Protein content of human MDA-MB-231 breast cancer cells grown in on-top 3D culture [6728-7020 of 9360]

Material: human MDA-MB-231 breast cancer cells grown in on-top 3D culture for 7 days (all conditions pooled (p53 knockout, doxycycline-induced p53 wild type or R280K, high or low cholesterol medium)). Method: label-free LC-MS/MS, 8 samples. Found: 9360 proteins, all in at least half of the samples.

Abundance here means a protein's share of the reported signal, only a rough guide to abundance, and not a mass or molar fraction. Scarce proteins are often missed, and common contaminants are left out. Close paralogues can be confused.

Rank	Gene	Abundance (ppm)
6728	MAGED1	3.5
6729	MOB2	3.5
6730	RTN1	3.5
6731	CLCN2	3.5
6732	BICRAL	3.5
6733	PTX3	3.5
6734	PDE4A	3.5
6735	TUSC2	3.5
6736	GPR180	3.5
6737	ZBTB14	3.5
6738	ALKBH3	3.5
6739	TTC12	3.5
6740	MBOAT2	3.5
6741	SNX29	3.5
6742	PRPF40B	3.5
6743	TUT1	3.5
6744	WDR81	3.5
6745	ASH1L	3.5
6746	CCDC71	3.5
6747	UBN1	3.4
6748	SLC38A2	3.4
6749	ARFRP1	3.4
6750	MAPK12	3.4
6751	PDRG1	3.4
6752	MOCS3	3.4
6753	AP4S1	3.4
6754	SH3PXD2A	3.4
6755	SYNE1	3.4
6756	POLL	3.4
6757	KANSL1	3.4
6758	L1CAM	3.4
6759	HACE1	3.4
6760	KALRN	3.4
6761	CASP2	3.4
6762	TLL2	3.4
6763	FAM89B	3.4
6764	FAM185A	3.4
6765	COQ3	3.4
6766	CDC45	3.4
6767	PEX11A	3.4
6768	DNAJB9	3.4
6769	CASTOR2	3.4
6770	POLI	3.4
6771	SLF2	3.4
6772	RNF135	3.4
6773	UNC5B	3.4
6774	MAPK7	3.4
6775	GATC	3.4
6776	CERS6	3.4
6777	FBP2	3.4
6778	SUMO2	3.4
6779	ZNF143	3.4
6780	IRAK4	3.4
6781	HS3ST1	3.4
6782	PDE2A	3.4
6783	ING2	3.4
6784	COMMD1	3.3
6785	FAM32A	3.3
6786	PIAS4	3.3
6787	METTL8	3.3
6788	SUSD2	3.3
6789	ESRP2	3.3
6790	JADE1	3.3
6791	APOBEC3F	3.3
6792	PRKAA2	3.3
6793	IFT46	3.3
6794	GPX7	3.3
6795	INPP5A	3.3
6796	NEK1	3.3
6797	ARL15	3.3
6798	COX6C	3.3
6799	KBTBD4	3.3
6800	SLC35G2	3.3
6801	CEP72	3.3
6802	CAMSAP3	3.3
6803	ATF6	3.3
6804	PCGF6	3.3
6805	SLC6A9	3.3
6806	ATXN7L3B	3.3
6807	FAM193A	3.3
6808	PPP3CB	3.3
6809	HOMER1	3.3
6810	TFAP4	3.3
6811	LENG9	3.3
6812	ENTPD6	3.3
6813	MRPL51	3.3
6814	SATB2	3.3
6815	UBE2B	3.3
6816	NEGR1	3.3
6817	OSBPL6	3.3
6818	GDAP1	3.3
6819	TNK2	3.3
6820	TRAFD1	3.3
6821	FBXO28	3.3
6822	MB	3.3
6823	SYTL1	3.3
6824	COMMD8	3.2
6825	WDR35	3.2
6826	CUEDC2	3.2
6827	IGF1R	3.2
6828	STRADA	3.2
6829	DMTN	3.2
6830	BMPR1A	3.2
6831	ASXL1	3.2
6832	GTF2IRD2B	3.2
6833	POGLUT2	3.2
6834	FAHD1	3.2
6835	MT2A	3.2
6836	GALNT15	3.2
6837	MACROH2A2	3.2
6838	GINS3	3.2
6839	NOS1AP	3.2
6840	SLC9A8	3.2
6841	MBTPS1	3.2
6842	RPGR	3.2
6843	CCDC69	3.2
6844	PLTP	3.2
6845	ARHGAP19	3.2
6846	CMC1	3.2
6847	FLVCR1	3.2
6848	GPN2	3.2
6849	CRABP2	3.2
6850	NHS	3.2
6851	TAF12	3.2
6852	POM121C	3.2
6853	C7orf25	3.1
6854	CASP1	3.1
6855	RIPK4	3.1
6856	ZNF524	3.1
6857	CHSY1	3.1
6858	TECPR1	3.1
6859	BCORL1	3.1
6860	DENND6A	3.1
6861	ANK2	3.1
6862	CNTROB	3.1
6863	PLEKHN1	3.1
6864	FEZ2	3.1
6865	DUSP6	3.1
6866	GPC4	3.1
6867	S100A6	3.1
6868	TNFAIP3	3.1
6869	PTGFRN	3.1
6870	SCAPER	3.1
6871	PTPRD	3.1
6872	GSE1	3.1
6873	ELF2	3.1
6874	CDKN1A	3.1
6875	SMDT1	3.1
6876	GPT2	3.1
6877	SAV1	3.1
6878	MLXIP	3.1
6879	NOCT	3.1
6880	ZNF146	3.1
6881	TSC22D2	3.1
6882	TMEM38A	3.1
6883	ZNF8	3.1
6884	CASTOR1	3.1
6885	FOXJ3	3.1
6886	CENPS	3.1
6887	FBXL8	3.1
6888	HERC3	3.1
6889	GALNT6	3.1
6890	PKLR	3.1
6891	SLC38A7	3.1
6892	RNF11	3.1
6893	WASHC3	3.1
6894	ZNHIT2	3.1
6895	MAGEB2	3.1
6896	FAM118B	3.1
6897	BRIP1	3.1
6898	RND3	3.1
6899	KIF5C	3.1
6900	PNMA1	3.1
6901	SDC3	3.1
6902	MRTFB	3.1
6903	FIGNL1	3.1
6904	CHAC2	3.1
6905	ARHGAP39	3.1
6906	BAG4	3.1
6907	SURF2	3.1
6908	MVB12A	3.1
6909	RNF24	3.1
6910	DSC2	3
6911	CLUAP1	3
6912	TADA2B	3
6913	NFAT5	3
6914	RAB8B	3
6915	ANKRD46	3
6916	ALG13	3
6917	NR2C1	3
6918	USP22	3
6919	SLC35F5	3
6920	MZT2B	3
6921	LCN2	3
6922	KLF3	3
6923	PGPEP1	3
6924	CEP57	3
6925	AP3M2	3
6926	CYRIA	3
6927	C1orf43	3
6928	ASB7	3
6929	BTF3	3
6930	CPTP	3
6931	MEX3A	3
6932	TAB2	3
6933	HMGN5	3
6934	CHIC2	3
6935	FBRS	3
6936	UBL3	3
6937	TRIM22	3
6938	MTFR1	3
6939	SLC38A4	3
6940	USP42	3
6941	TDG	3
6942	ABL1	3
6943	EPC1	3
6944	CENPP	3
6945	ADCY3	3
6946	MPV17L2	3
6947	CAMK1D	3
6948	PRKCE	3
6949	STK17A	3
6950	BOD1	2.9
6951	SCD5	2.9
6952	HOOK1	2.9
6953	EPHB3	2.9
6954	TCHP	2.9
6955	DSEL	2.9
6956	NACC2	2.9
6957	STK33	2.9
6958	SNRK	2.9
6959	CHEK2	2.9
6960	PGGHG	2.9
6961	SPRYD3	2.9
6962	IL27RA	2.9
6963	NAXD	2.9
6964	TP53	2.9
6965	NSUN3	2.9
6966	LRRC14	2.9
6967	BRWD1	2.9
6968	LIPT2	2.9
6969	FGFR1OP2	2.9
6970	CLCN4	2.9
6971	ALMS1	2.9
6972	ARL6	2.9
6973	SPOP	2.9
6974	KLF13	2.9
6975	SERGEF	2.9
6976	PTP4A2	2.9
6977	PIK3C2B	2.9
6978	LAMA2	2.9
6979	DENND2B	2.9
6980	FMC1	2.9
6981	TCP11L2	2.9
6982	BRF1	2.9
6983	B3GNT8	2.9
6984	NFIA	2.9
6985	KANSL2	2.9
6986	TNK1	2.9
6987	PSD3	2.9
6988	GTSE1	2.9
6989	LOXL3	2.9
6990	PCNX3	2.9
6991	TENT2	2.9
6992	ARMCX5	2.8
6993	RAB28	2.8
6994	TAF9	2.8
6995	RIC1	2.8
6996	ATG101	2.8
6997	BCLAF3	2.8
6998	AKT3	2.8
6999	C6orf136	2.8
7000	SLC7A11	2.8
7001	ENGASE	2.8
7002	MAFG	2.8
7003	INIP	2.8
7004	C3orf33	2.8
7005	ZNF507	2.8
7006	SASS6	2.8
7007	RXRA	2.8
7008	BACE1	2.8
7009	AREL1	2.8
7010	FBXW5	2.8
7011	AP5B1	2.8
7012	LRR1	2.8
7013	PHF20	2.8
7014	GRTP1	2.8
7015	MTRF1	2.8
7016	FAM234B	2.8
7017	ATF2	2.8
7018	ELFN2	2.8
7019	POLM	2.8
7020	RGS3	2.8